Title: dCTP

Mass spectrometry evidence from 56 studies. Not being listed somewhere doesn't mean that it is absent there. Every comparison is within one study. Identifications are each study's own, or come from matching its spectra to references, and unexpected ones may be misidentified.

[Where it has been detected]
- infected red blood cells (Plasmodium falciparum with Homo sapiens)	13 studies
- K562 cells (Homo sapiens)	4 studies
- HEK293 cells (Homo sapiens)	2 studies
- liver (Mus musculus)	2 studies
- bone marrow-derived macrophages (Mus musculus)	2 studies
- larva (Danio rerio)	1 study
- MCF-7 cells (Homo sapiens)	1 study
- HT-1080 cells (Homo sapiens)	1 study
- HK-2 cells (Homo sapiens)	1 study
- 786-O cells (Homo sapiens)	1 study
- 786-M1A cells (Homo sapiens)	1 study
- 786-M2A cells (Homo sapiens)	1 study
- HOG cells (Homo sapiens)	1 study
- UOK262 cells (Homo sapiens)	1 study
- prostate tumor xenograft (Homo sapiens with Mus musculus)	1 study
- xenograft tumor (Homo sapiens with Mus musculus)	1 study
- glioblastoma cells (Homo sapiens)	1 study
- MIA PaCa-2 cells (Homo sapiens)	1 study
- SEM cells (Homo sapiens)	1 study
- MDA-MB-231 cells (Homo sapiens)	1 study
- IMR-90 cells (Homo sapiens)	1 study
- HEK293T cells (Homo sapiens)	1 study
- A-498 cells (Homo sapiens)	1 study
- UMRC-2 cells (Homo sapiens)	1 study
- UMRC-6 cells (Homo sapiens)	1 study
- podocytes (Mus musculus)	1 study
- hematopoietic stem and progenitor cells (Mus musculus)	1 study
- heart (Mus musculus)	1 study
- kidney epithelial cells (Mus musculus)	1 study
- macrophages (Mus musculus)	1 study
- tumor-associated myeloid cells (Mus musculus)	1 study
- fetal brain (Mus musculus)	1 study
- fetal heart (Mus musculus)	1 study
- placenta (Mus musculus)	1 study
- MEL cells (Mus musculus)	1 study
- spleen (Mus musculus)	1 study
- thymus (Mus musculus)	1 study
- Pfa1 cells (Mus musculus)	1 study
- 3T3-L1 cells (Mus musculus)	1 study
- HY15549 cells (Mus musculus)	1 study
- small cell lung cancer cells (Mus musculus)	1 study
- T cells (Mus musculus)	1 study
- infected red blood cells (Plasmodium falciparum)	1 study
- gastrocnemius muscle (Rattus norvegicus)	1 study
- heart (Rattus norvegicus)	1 study
- liver (Rattus norvegicus)	1 study
- white adipose tissue (Rattus norvegicus)	1 study
- cultured cells (Saccharomyces cerevisiae)	1 study
- cultured cells (Trypanosoma brucei brucei)	1 study

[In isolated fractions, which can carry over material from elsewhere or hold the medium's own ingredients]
- reactor water, culture medium (microbial community)	1 study

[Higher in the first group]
- bone marrow-derived macrophages from C57BL/6J mice; IL-4 (20 ng/ml, 16 h) vs untreated, in wild-type: 2.7x (n=4)
- Saccharomyces cerevisiae cells grown in synthetic complete medium; histone H3 H113N mutant vs wild type: 2.5x (n=5)
- Saccharomyces cerevisiae cells grown in synthetic complete medium; GSH1 deletion vs wild type: 2.4x (n=5)
- human K562 cells; inosine vs vehicle, in 100 nM folic acid: 1.9x (n=3)
- mouse erythroleukemia (MEL) cells; 100 nM folic acid vs 2,000 nM folic acid, both with vehicle: 2.4x (n=3)
- mouse erythroleukemia (MEL) cells in culture; 100 nM folic acid for 2 days vs 2,000 nM folic acid: 1.6x (n=4)
- mouse erythroleukemia (MEL) cells in culture; 100 nM folic acid for 6 days vs 2,000 nM folic acid: 1.6x (n=3)
- mouse erythroleukemia (MEL) cells in culture; 100 nM folic acid for 8 days vs 2,000 nM folic acid: 1.8x (n=3)
- CD3/CD28-activated OT-1 T cells from mouse splenocytes; E8I-Cre ATF4 transgene expression vs no-Cre control: 1.7x (n=4)
- Gr1-positive tumor-associated myeloid cells isolated by magnetic beads from brain tumors of glioma-bearing mice; radiation plus nanoparticle therapy vs radiation alone: 5.2x (n=3)

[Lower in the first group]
- bone marrow-derived macrophages from mice, cultured with L929-conditioned medium; LPS priming and ATP stimulation vs untreated: 140x (n=4)
- cultured bloodstream-form Trypanosoma brucei brucei strain 427 cells; MIPS15 (1 µM, 5 h) vs DMSO: 2x (n=4)
- cultured human glioblastoma cells; CKi (8 h) vs untreated: 4.9x (n=3)
- human HEK293T cells with reconstituted ChREBP-MLX; GPD1 overexpression vs GFP: 1.8x (n=3)
- human HOG oligodendroglioma cells expressing empty vector; BAY 2402234 vs DMSO, in empty-vector cells: 1.8x (n=8)
- human HOG oligodendroglioma cells expressing IDH1 R132H; BAY 2402234 vs DMSO, in IDH1 R132H cells: 1.8x (n=8)
- human HT1080 cells; ML162 (10 µM, 2 h) vs DMSO: 2.5x (n=3)
- human HT1080 cells; RSL3 (10 µM, 2 h) vs DMSO: 2x (n=3)
- MACS-purified trophozoite-stage Plasmodium falciparum-infected red blood cells from culture; atovaquone (10x IC50, 2.5 h) vs untreated: 1.6x (n=3)
- MACS-purified trophozoite-stage Plasmodium falciparum-infected red blood cells from culture; CK-2-68 (10x IC50, 2.5 h) vs untreated: 1.6x (n=3)
- MACS-purified trophozoite-stage Plasmodium falciparum 3D7-infected human red blood cells; atovaquone (10x IC50, 2.5 h) vs untreated: 1.6x (n=3)
- purified 3D7 Plasmodium falciparum-infected human red blood cells; TCMDC-124553 (10x IC50, 2.5 h) vs no drug: 1.6x (n=3)
- human K562 cells cultured in RPMI; 100 nM folic acid vs 2,000 nM folic acid (6 days): 1.8x (n=4)
- human K562 cells; 20 nM vs 2000 nM folic acid for 48 h: 1.6x (n=3)
- Fh1 floxed mouse kidney epithelial cells expressing Cas9; Fh1 knockout vs Fh1 floxed, both with Cas9 only: 9.4x (n=3)
- Fh1 floxed mouse kidney epithelial cells expressing Cas9; Fh1 knockout vs Fh1 floxed, both with Cas9 only: 4.3x (n=3)
- liver of adult male and female C57BL/6J mice; high-fat diet with 1.5% BHA vs high-fat diet alone: 2.3x (n=14)
- mouse erythroleukemia (MEL) cells; inosine vs vehicle, both in 2,000 nM folic acid: 2.5x (n=3)
- mouse erythroleukemia (MEL) cells; inosine vs vehicle, both in 100 nM folic acid: 5.3x (n=3)
- differentiated mouse podocyte cell line cells; Pgc1-alpha overexpression vs Tug1 knockdown alone: 1.8x (n=3)
- small cell lung cancer cells derived from Rb1/Trp53 floxed (RP) mouse tumours; ASCL1-high neuroendocrine floaters vs ASCL1-low non-neuroendocrine stickers: 2.1x (n=10)